## Golgi-targeted versus cytosolic TurboID labelling in Drosophila larval fat body 6 h after wing disc ablation

TurboID, a fast biotin ligase, was expressed only in the fat body of Drosophila larvae and biotinylated the proteins near it. Here it was either fused to Mgat2, a Golgi N-glycosylation enzyme, or left untargeted in the cytosol and nucleus. Larvae were fed biotin while wing imaginal discs were ablated with a temperature-sensitive diphtheria toxin, and fat bodies from pools of larvae were taken 6 h into repair. Biotinylated proteins were pulled down on NeutrAvidin beads and compared between the two constructs.

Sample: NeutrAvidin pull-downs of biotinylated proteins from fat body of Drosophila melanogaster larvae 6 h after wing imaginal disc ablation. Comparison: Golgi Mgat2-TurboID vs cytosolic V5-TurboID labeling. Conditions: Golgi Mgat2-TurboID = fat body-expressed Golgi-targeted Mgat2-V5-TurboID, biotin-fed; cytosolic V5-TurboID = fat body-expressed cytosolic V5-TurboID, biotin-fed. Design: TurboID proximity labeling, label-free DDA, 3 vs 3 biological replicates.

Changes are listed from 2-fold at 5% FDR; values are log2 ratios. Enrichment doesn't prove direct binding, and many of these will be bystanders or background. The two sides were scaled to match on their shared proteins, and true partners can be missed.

Of 1089 proteins compared, 302 were enriched.

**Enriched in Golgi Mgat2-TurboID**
gene_name,protein_id,protein_name,log2_fold_change
Sep15,Q9VVJ7,Selenoprotein F,+11.0
P58IPK,Q9VHA8,LD25575p,+10.8
CG17271,Q9VDI5,"Uncharacterized protein, isoform A",+10.3
CG9911,Q95TL8,"CG9911, isoform A",+10.0
Fkbp14,Q9V3V2,Peptidylprolyl isomerase,+9.7
Dmel\CG6766,Q9VKC7,Endoplasmic reticulum lectin 1,+9.6
Hmu,Q9VB46,Adipocyte plasma membrane-associated protein Hemomucin,+9.3
Glg1,M9PIG4,"Golgi complex-localized glycoprotein 1, isoform B",+9.2
EG:25E8.1,O46067,"CG2918, isoform A",+9.1
Calr,Q53YH3,"Calreticulin, isoform B",+9.1
Dmel\CG8507,Q9VH64,LD29322p,+9.0
ERp60,Q3YMU0,Protein disulfide-isomerase,+9.0
boca,Q8T9B6,LDLR chaperone boca,+8.9
Jheh2,Q7KB18,Epoxide hydrolase,+8.6
scf,Q9W0H8,Reticulocalbin-3,+8.4
Alg12,Q9VH78,"Dol-P-Man:Man(7)GlcNAc(2)-PP-Dol alpha-1,6-mannosyltransferase",+8.1
shv,Q9VPQ2,DnaJ homolog shv,+8.1
Pdi,X2JGP4,Protein disulfide-isomerase,+8.0
Creld,Q9VPJ0,RE58433p,+7.8
Obp99c,Q9VAI9,GEO07291p1,+7.7
Dmel\CG7011,Q9VUM3,Endoplasmic reticulum-Golgi intermediate compartment protein 3,+7.5
Uggt,Q09332,UDP-glucose:glycoprotein glucosyltransferase,+7.5
Dmel\CG9257,Q9VIG0,Malectin domain-containing protein,+7.5
BEST:LD29996,Q9VNA3,GH21273p,+7.4
Fer1HCH,A0A0B4KI27,Ferritin,+7.2
ergic53,Q9V3A8,"Ergic53, isoform A",+7.1
Gp210,A1Z6H7,Nuclear pore membrane glycoprotein 210,+7.0
lectin-28C,Q9VLW1,Lectin type C,+6.9
Lsp1alpha,P11995,Larval serum protein 1 alpha chain,+6.9
Asph,A0A0B4KFS5,"Aspartyl beta-hydroxylase, isoform L",+6.9
alpha-Man-Ib,Q9VAP8,"alpha-1,2-Mannosidase",+6.8
Dmel\CG1371,A1Z843,Nodal modulator 3,+6.8
Gp93,Q9VAY2,Glycoprotein 93,+6.7
CG31915,Q8IPK4,Glycosyltransferase 25 family member,+6.7
sel,Q7JXF7,Protein seele,+6.7
LRP1,A0A0B4KFD1,"LDL receptor protein 1, isoform F",+6.6
Dmel\CG8100,Q9VUC9,"CG8100, isoform A",+6.5
Sil1,Q9VBV5,Nucleotide exchange factor Sil1,+6.4
Lamp1,Q9V9S0,Lysosome-associated membrane glycoprotein 5,+6.3
NTPase,M9PBV2,"NTPase, isoform F",+6.2
Tango1,Q9VMA7,Transport and Golgi organization protein 1,+6.2
CaBP1,Q9V438,Protein disulfide-isomerase A6 homolog,+6.2
IM33,Q9VQT8,"Immune induced molecule 33, isoform A",+6.2
Fer2LCH,A0A0B4KHF0,Ferritin,+6.2
Hrd3,Q9V415,"Hrd3, isoform A",+6.1
Dmel\CG2233,Q9W3L4,GH20802p,+6.1
CG9512,Q9VY05,"CG9512, isoform A",+6.0
Dmel\CG16713,Q9VQT7,RH15675p,+6.0
prtp,Q9VYV3,Thioredoxin domain-containing protein 5 homolog,+5.7
Spp,Q9VPQ7,SD07518p,+5.6
Obp99b,D1FYT3,GEO09079p1,+5.5
Pal1,B6IDN2,peptidylamidoglycolate lyase,+5.5
Lsp1beta,X2J8F5,"Larval serum protein 1 beta, isoform B",+5.5
pdgy,Q9VXZ8,Luciferin 4-monooxygenase,+5.4
Ostgamma,Q8SY53,GH11935p,+5.4
Acsf2,Q9VMR6,"Medium-chain acyl-CoA ligase ACSF2, mitochondrial",+5.3
CG42354,M9PHV4,"Uncharacterized protein, isoform F",+5.3
Dmel\CG12121,Q9W366,RE59932p,+5.2
Dmel\CG32164,M9PFR8,"Artemis, isoform B",+5.2
Pepck2,Q7JXB5,Phosphoenolpyruvate carboxykinase [GTP],+5.1
nrm,Q9VEG9,Nurim homolog,+4.9
Irc,Q9VEP8,GH11385p,+4.8
D2hgdh,Q7K511,"CG3835, isoform A",+4.8
CG14630,Q9W5B5,Gamma-butyrobetaine dioxygenase,+4.8
Prx4,Q9V3Q4,thioredoxin-dependent peroxiredoxin,+4.7
CG3887,M9PCL4,"CG3887, isoform B",+4.7
Etf-QO,Q7JWF1,"Electron transfer flavoprotein-ubiquinone oxidoreductase, isoform A",+4.5
CG6415,Q9VKR4,Aminomethyltransferase,+4.5
Dmel\CG11241,A8E6R2,"Alanine--glyoxylate aminotransferase 2, mitochondrial",+4.4
Hsc70-3,F3YDH0,"Heat shock 70-kDa protein cognate 3, isoform E",+4.4
CG30091,A1ZA34,Peptidase S1 domain-containing protein,+4.3
MSBP,Q9VXM4,LD12946p,+4.2
Cnx99A,Q9VAL7,"Calnexin 99A, isoform A",+4.2
Torsin,O77277,Torsin-like protein,+4.1
GlnRS,Q9Y105,Probable glutamine--tRNA ligase,+4.1
Fbp1,Q04691,Fat-body protein 1,+4.1
Edem2,Q9VK27,"alpha-1,2-Mannosidase",+4.1
Dmel\CG6067,Q9W452,Peptidase S1 domain-containing protein,+4.1
PEK,Q9NIV1,Eukaryotic translation initiation factor 2-alpha kinase,+4.1
Lsp1gamma,P11997,Larval serum protein 1 gamma chain,+3.9
Acon,Q9VIE8,"Aconitate hydratase, mitochondrial",+3.9
PH4alphaEFB,Q9VA69,Prolyl 4-hydroxylase alpha-related protein PH4[alpha]EFB,+3.8
CG4972-RA,Q9VKZ7,Nicalin,+3.8
CG2118,Q9V9T5,"CG2118, isoform A",+3.6
Lsp2,X2JCV2,"Larval serum protein 2, isoform B",+3.6
Ero1L,Q9V3A6,Ero1-like protein,+3.4
apolpp,Q9V496,Apolipophorins,+3.4
CG5793,Q9VDE2,"CG5793, isoform B",+3.3
EMC1,Q9VHY6,"ER membrane protein complex 1, isoform A",+3.3
Jheh3,Q7K1W4,Epoxide hydrolase,+3.2
Sqor,Q9VZF6,"Sulfide:quinone oxidoreductase, mitochondrial",+3.2
CG17896,Q7KW39,"Probable methylmalonate-semialdehyde/malonate-semialdehyde dehydrogenase [acylating], mitochondrial",+3.2
Hsp83,P02828,Heat shock protein 83,+3.2
Sardh,A1ZAZ2,Sarcosine dehydrogenase,+3.1
Tig,X2JDD7,"Tiggrin, isoform B",+3.0
Mcad,Q9VSA3,"Medium-chain specific acyl-CoA dehydrogenase, mitochondrial",+3.0
TORIP,Q9VW40,LD31235p,+3.0
Scsalpha1,Q94522,"Succinate--CoA ligase [ADP/GDP-forming] subunit alpha, mitochondrial",+2.9
Spase22-23,Q9VCA9,Signal peptidase complex subunit 3,+2.9
PCB,Q0E9E2,Pyruvate carboxylase,+2.7
RpL27A,M9MRC9,Large ribosomal subunit protein uL15,+2.7
CdsA,X2JC55,Phosphatidate cytidylyltransferase,+2.7
twr,O97066,Signal peptidase complex catalytic subunit SEC11,+2.7
trol,Q9W4Y3,"Terribly reduced optic lobes, isoform AT",+2.7
CG17465,Q9VIK7,LD18032p,+2.7
Mppa,Q7K3W2,Mitochondrial-processing peptidase subunit alpha,+2.7
Dmel\CG18563,Q9VJD6,LP21446p,+2.6
Dmel\CG5087,M9PEV2,"CG5087, isoform B",+2.6
Syt1,P21521,Synaptotagmin 1,+2.6
Tmem131,Q9V7H4,Transmembrane protein 131 homolog,+2.6
Got2,Q9VQ61,Aspartate aminotransferase,+2.6
l(1)G0320,Q9W335,Translocon-associated protein subunit alpha,+2.6
tyf,Q9W4M7,"Twenty-four, isoform B",+2.5
Jheh1,Q7JRC3,Epoxide hydrolase,+2.5
Stt3B,Q9XZ53,Oligosaccharyl transferase 3,+2.5
CG5599,Q9VXY3,Dihydrolipoamide acetyltransferase component of pyruvate dehydrogenase complex,+2.4
Pgk,M9PCE0,Phosphoglycerate kinase,+2.4
vkg,Q9VMV5,"Viking, isoform A",+2.4
CG5382,Q9VD26,Zinc finger protein-like 1 homolog,+2.4
RpL8,Q9V3G1,Large ribosomal subunit protein uL2,+2.4
heph,A0A0B4K6W9,"Hephaestus, isoform Y",+2.3
CG7834,Q0KHZ6,"CG7834, isoform A",+2.3
Tango13,M9PHI3,"Transport and golgi organization 13, isoform F",+2.3
RpL7,X2J5G6,"Ribosomal protein L7, isoform B",+2.3
kst,A8JNJ6,"Karst, isoform E",+2.3
RpL35,Q9W499,Large ribosomal subunit protein uL29,+2.2
RpL27,Q9VBN5,60S ribosomal protein L27,+2.2
OstDelta,Q7K110,Dolichyl-diphosphooligosaccharide--protein glycosyltransferase subunit 2,+2.2
Eno,P15007,Enolase,+2.2
RpL32,P04359,Large ribosomal subunit protein eL32,+2.2
Ak3,Q9VGU6,"GTP:AMP phosphotransferase, mitochondrial",+2.2
bsf,Q9VJ86,Bicoid stability factor,+2.1
PHGPx,Q8IRD3,Glutathione peroxidase,+2.1
Msr-110,Q8IQ63,"Msr-110, isoform C",+2.1
Nup153,A8JV18,"Nucleoporin 153kD, isoform D",+2.1
Ars2,Q9V9K7,Serrate RNA effector molecule homolog,+2.1
cg2736,Q9W0X1,GH15894p,+2.1
RpL10Ab,Q9VTP4,Large ribosomal subunit protein uL1,+2.1
Col4a1,P08120,Collagen alpha-1(IV) chain,+2.1
Lsd-1,Q9VCI3,Lipid storage droplets surface-binding protein 1,+2.0
Reg-2,Q94915,Rhythmically expressed gene 2 protein,+2.0
RpL26,Q9VVU2,GEO07453p1,+2.0
Mtap,A0A0B4KG54,S-methyl-5'-thioadenosine phosphorylase,+2.0
RpL4,P09180,Large ribosomal subunit protein uL4,+2.0
Atg17,Q7KTS2,"Autophagy-related 17, isoform B",+2.0
RpL36A,Q9VLT7,IP17351p,+1.9
CG6230-RA,Q9VKJ6,Cation-transporting ATPase,+1.9
Plod,Q9VTH0,"Procollagen-lysine,2-oxoglutarate 5-dioxygenase",+1.9
GstD4,Q9VG96,Glutathione S-transferase D4,+1.9
RpL6,Q9V9W3,Large ribosomal subunit protein eL6,+1.9
RpL18A,P41093,Large ribosomal subunit protein eL20,+1.9
Cep290,Q9W0M1,Centrosomal protein Cep290,+1.9
Ar5,Q9VHX4,LD24679p,+1.9
Tmem214,Q9VKM7,AT01533p,+1.9
EP(3)3622,Q9VU13,LD45603p,+1.9
CG9914,Q9VXI1,"CG9914, isoform A",+1.9
Mtp,Q9VIH3,Microsomal triacylglycerol transfer protein,+1.8
RpL13A,Q9VNE9,Large ribosomal subunit protein uL13,+1.8
CG1774,Q9V9W4,"CG1774, isoform A",+1.8
14-3-3zeta,A0A0B4KEH0,"14-3-3zeta, isoform K",+1.8
RpS13,Q03334,Small ribosomal subunit protein uS15,+1.8
RpL23A,Q9W0A8,FI01658p,+1.8
Pdk,A8DY78,"Pyruvate dehydrogenase kinase, isoform B",+1.8
CG15099,A0A0B4KG81,"Uncharacterized protein, isoform B",+1.8
Dmel\CG11267,Q9VU35,"10 kDa heat shock protein, mitochondrial",+1.8
RpL28,D1Z3A1,Large ribosomal subunit protein eL28,+1.8
Lon,Q7KUT2,"Lon protease homolog, mitochondrial",+1.8
wal,Q7KN94,Electron transfer flavoprotein subunit alpha,+1.8
RpL18,M9PHM6,"Ribosomal protein L18, isoform B",+1.8
CHOp24,Q9W4K0,"CHOp24, isoform A",+1.7
RpL37A,M9MRF2,GEO09637p1,+1.7
cathD,Q7K485,Cathepsin D,+1.7
CG7920,Q9VAC1,"CG7920, isoform A",+1.7
Cyp6g1,B6IDY5,CYP6G1,+1.7
RpS14b,X2JCX8,GEO12513p1,+1.7
Galk,Q95U34,GH11113p,+1.6
CG33303,Q76NQ0,Dolichyl-diphosphooligosaccharide--protein glycosyltransferase subunit 1,+1.6
Dmel\CG7470,Q9VNW6,"CG7470, isoform A",+1.6
ATPsynB,Q94516,"ATP synthase subunit b, mitochondrial",+1.6
CtsL1,Q95029,Cathepsin L1,+1.6
RpL29,Q24154,Large ribosomal subunit protein eL29,+1.6
RpL14,P55841,Large ribosomal subunit protein eL14,+1.6
EG:BACR19J1.2,Q9V3T2,"CG5254, isoform A",+1.6
eIF3e,O77410,Eukaryotic translation initiation factor 3 subunit E,+1.6
Cdc5,Q9W0R0,"Cell division cycle 5, isoform A",+1.5
RpL15,A8Y560,Ribosomal protein L15,+1.5
Cyp12a4,Q9VE00,"Probable cytochrome P450 12a4, mitochondrial",+1.5
Cyp28a5,Q9V419,Probable cytochrome P450 28a5,+1.5
AGO2,Q9VUQ5,Protein argonaute-2,+1.5
CSN7,Q9V4S8,COP9 signalosome complex subunit 7,+1.5
HBS1,Q9W074,Protein HBS1,+1.5
fon,Q9VIX7,"Fondue, isoform B",+1.5
Fbp2,P54398,Fat body protein 2,+1.5
Sucb,Q9V470,Succinate--CoA ligase,+1.5
Mpcp2,Q0E8E8,"Phosphate carrier protein, mitochondrial",+1.5
Sccpdh1,Q9VN86,AT14148p,+1.5
eIF4G2,Q9VCH1,"Eukaryotic translation initiation factor 4G2, isoform A",+1.5
Rho1,P48148,Ras-like GTP-binding protein Rho1,+1.5
RpS3A,P55830,Small ribosomal subunit protein eS1,+1.4
Gfat2,Q9VAW3,glutamine--fructose-6-phosphate transaminase (isomerizing),+1.4
RpS18,P41094,Small ribosomal subunit protein uS13,+1.4
Mtpalpha,Q9V397,"Trifunctional enzyme subunit alpha, mitochondrial",+1.4
SsRbeta,Q9VUZ0,Translocon-associated protein subunit beta,+1.4
RpL21,Q9V9M7,Large ribosomal subunit protein eL21,+1.4
CG3702,Q9VQX6,"CG3702, isoform A",+1.4
Tm1,Q8IGY1,RE08101p,+1.4
Ost48,Q24319,Dolichyl-diphosphooligosaccharide--protein glycosyltransferase 48 kDa subunit,+1.4
RpS26,M9PG47,40S ribosomal protein S26,+1.4
Dmel\CG10184,Q9VCK6,LD34157p,+1.3
Hsdl2,Q9VB10,Hydroxysteroid dehydrogenase-like protein 2,+1.3
Kr-h2,X2J4W8,"Kruppel homolog 2, isoform C",+1.3
SERCA,P22700,Calcium-transporting ATPase sarcoplasmic/endoplasmic reticulum type,+1.3
Dic1,Q9Y166,BcDNA.GH02431,+1.3
Stt3A,Q9VRE0,"CG1518, isoform A",+1.3
Prosbeta2,Q9VUJ1,Proteasome subunit beta type,+1.3
Nsun2,Q9W4M9,tRNA (cytosine(34)-C(5))-methyltransferase,+1.3
RpS4,P41042,Small ribosomal subunit protein eS4,+1.3
ACC,A1Z784,"Acetyl-CoA carboxylase, isoform A",+1.3
Gapdh1,P07486,Glyceraldehyde-3-phosphate dehydrogenase 1,+1.3
Gapdh2,P07487,Glyceraldehyde-3-phosphate dehydrogenase 2,+1.3
Dmel\CG3961,Q9VVT8,"CG3961, isoform A",+1.3
CG3603,Q9W4U2,"CG3603, isoform A",+1.2
26-29-p,Q9V3U6,26-29kD-proteinase,+1.2
loj,Q9VRU2,LD30746p,+1.2
Hcf,Q9V4C8,Host cell factor,+1.2
Sec61alpha,Q8STG9,DSec61alpha,+1.2
RpL10,O61231,Large ribosomal subunit protein uL16,+1.2
betaTub97EF,Q8MST5,Tubulin beta chain,+1.2
Ptp61F,Q9W0G1,Tyrosine-protein phosphatase non-receptor type 61F,+1.2
Dmel\CG7430,Q9VVL7,Dihydrolipoyl dehydrogenase,+1.2
Nipsnap,Q9VXK0,Protein NipSnap,+1.2
sea,Q7KSQ0,Citrate transport protein,+1.2
His4,P84040,Histone H4,+1.2
Dmel\CG17593,Q9VQR9,PAT complex subunit CCDC47,+1.2
Tapdelta,Q7KLX3,Translocon-associated protein subunit delta,+1.2
KdelR,O76767,ER lumen protein-retaining receptor,+1.2
RpL3,O16797,Large ribosomal subunit protein uL3,+1.2
CG5991,Q9VCE0,"Phosphatidylserine decarboxylase proenzyme, mitochondrial",+1.2
His3.3A,E2QCP0,Histone H3,+1.2
RpS24,Q9W229,40S ribosomal protein S24,+1.2
ND-42,A4V383,"NADH dehydrogenase [ubiquinone] 1 alpha subcomplex subunit 10, mitochondrial",+1.2
alpha-Est7,Q9VIB5,Carboxylic ester hydrolase,+1.1
colt,Q9VQG4,Congested-like trachea protein,+1.1
RpL34b,Q9VHE5,Large ribosomal subunit protein eL34,+1.1
Pfk,A0A0B4K7L1,ATP-dependent 6-phosphofructokinase,+1.1
mEFTu1,A1Z9E3,Elongation factor Tu,+1.1
Dlat,Q9VM14,dihydrolipoyllysine-residue acetyltransferase,+1.1
RpS11,Q0E9B6,Small ribosomal subunit protein uS17,+1.1
Sec63,Q9VS57,RE14391p,+1.1
Hn,P17276,Protein henna,+1.1
Syp,A0A0B4KHI4,"Syncrip, isoform Q",+1.1
ND-B14.7,Q7JYH3,NADH dehydrogenase (Ubiquinone) B14.7 subunit,+1.1
Act42A,P02572,Actin-42A,+1.1
Adh,P00334,Alcohol dehydrogenase,+1.1
Ire1,A8JR46,Inositol-requiring enzyme-1,+1.1
wdp,Q9W266,Protein windpipe,+1.1
Hsc70-5,P29845,Heat shock 70 kDa protein cognate 5,+1.1
RpS16,Q9W237,Small ribosomal subunit protein uS9,+1.1
RpL13,M9PFF0,60S ribosomal protein L13,+1.1
CG9396-RA,Q9VHB2,Mitochondrial pyruvate carrier,+1.1
CG17691,Q7PLE6,"2-oxoisovalerate dehydrogenase subunit beta, mitochondrial",+1.1
RpL5,Q9W5R8,Large ribosomal subunit protein uL18,+1.1
CCT4,Q9VK69,T-complex protein 1 subunit delta,+1.1
Gs1,P20477,"Glutamine synthetase 1, mitochondrial",+1.1
whd,Q9V3K9,Carnitine palmitoyltransferase I,+1.1
Idh3a,Q9VWH4,"Probable isocitrate dehydrogenase [NAD] subunit alpha, mitochondrial",+1.1
Mct1,Q9W509,EG:103B4.3 protein,+1.1
Fundc1,Q9VL16,RE45833p,+1.1
fu12,Q7KTI0,1-acyl-sn-glycerol-3-phosphate acyltransferase,+1.1
scu,O18404,3-hydroxyacyl-CoA dehydrogenase type-2,+1.0
r,P05990,Multifunctional protein r,+1.0
UQCR-C2,Q9VV75,AT02348p,+1.0
Ppat-Dpck,Q9VRP4,Bifunctional phosphopantetheine adenylyltransferase-Dephospho-CoA kinase,+1.0
Mgstl,Q8SY19,"Microsomal glutathione S-transferase-like, isoform A",+1.0
RpL34a,Q9VBH8,Large ribosomal subunit protein eL34,+1.0
RpS15Aa,E1JJM9,GEO07866p1,+1.0
skap,Q95U38,Succinate--CoA ligase,+1.0
RpS23,A0A0B4LFD9,Small ribosomal subunit protein uS12,+1.0
pug,O96553,"C-1-tetrahydrofolate synthase, cytoplasmic",+1.0
CG9399,Q9VHB1,Mitochondrial pyruvate carrier,+1.0
Stim,P83094,Stromal interaction molecule homolog,+1.0
eIF2Balpha,Q9VAD4,Translation initiation factor eIF2B subunit alpha,+1.0
L2HGDH,Q9VJ28,"L-2-hydroxyglutarate dehydrogenase, mitochondrial",+1.0
RpS9,P55935,Small ribosomal subunit protein uS4,+1.0
Sfxn1-3,Q9VN13,Sideroflexin-1-3,+1.0
Rpn3,P25161,Probable 26S proteasome non-ATPase regulatory subunit 3,+1.0
Rab10,O15971,LD39986p,+1.0

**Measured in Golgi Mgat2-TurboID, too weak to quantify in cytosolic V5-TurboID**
gene_name,accession,protein,replicates_detected
NUCB1,Q9VVK7,Nucleobindin 1,3/3
GlcAT-I,O97422,Galactosylgalactosylxylosylprotein 3-beta-glucuronosyltransferase I,3/3
CG12159,A1Z765,"Uncharacterized protein, isoform A",3/3
Manf,Q9XZ63,Mesencephalic astrocyte-derived neurotrophic factor homolog,3/3
FucT6,Q9VYV5,"Alpha-(1,6)-fucosyltransferase",3/3
SCAP,A1Z6J2,SREBP cleavage activating protein,3/3
CG5390-RA,Q9VL01,"CG5390, isoform A",3/3
CG2852,Q9W227,Peptidyl-prolyl cis-trans isomerase,3/3
Pgant6,Q6WV16,N-acetylgalactosaminyltransferase 6,3/3
GCS1,Q9VZ04,"Glucosidase 1, isoform B",3/3
CG9691,Q9W306,"CG9691, isoform A",3/3
Edem1,M9PG98,"alpha-1,2-Mannosidase",3/3
Adgf-D,Q9VFS1,Adenosine deaminase-related growth factor D,3/3
Dmel\CG13671,Q9VSG9,GH24192p,3/3
Tep2,Q9NFV7,CD109 antigen,3/3

The proteins most enriched with the Golgi fusion belong to the secretory pathway: ER chaperones and folding enzymes (calreticulin, ERp60, Pdi, Fkbp14), N-glycan processing enzymes (Alg12, Uggt, GCS1, Edem1, FucT6) and the Golgi glycoprotein Glg1. The cytosolic ligase labels cytosolic and nuclear proteins heavily, so these ratios show relative enrichment between two labelling patterns, not changes in how much of each protein the fat body makes.